VIT_01s0011g01960 Proteasome subunit alpha type in Vitis vinifera

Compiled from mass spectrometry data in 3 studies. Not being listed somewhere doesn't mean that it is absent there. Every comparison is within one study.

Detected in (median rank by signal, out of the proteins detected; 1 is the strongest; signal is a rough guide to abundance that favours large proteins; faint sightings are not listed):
  leaf petiole  #53 of 3900 (1 study)
  leaf petiole (Vitis vinifera with Grapevine red blotch virus)  #61 of 4000 (1 study)
  berry mesocarp  #130 of 1400 (1 study)
  berry skin (Vitis vinifera with Vitis labrusca)  #120 of 820 (1 study)
  leaf  #260 of 2900 (1 study)
  leaf (Vitis vinifera with Grapevine red blotch virus)  #260 of 3000 (1 study)
  berry skin  #170 of 1000 (1 study)
  berry skin (Vitis vinifera with Vitis berlandieri with Vitis riparia)  #190 of 1000 (1 study)
  young leaf (Vitis vinifera with Grapevine red blotch virus)  #360 of 2400 (1 study)
  young leaf  #410 of 2400 (1 study)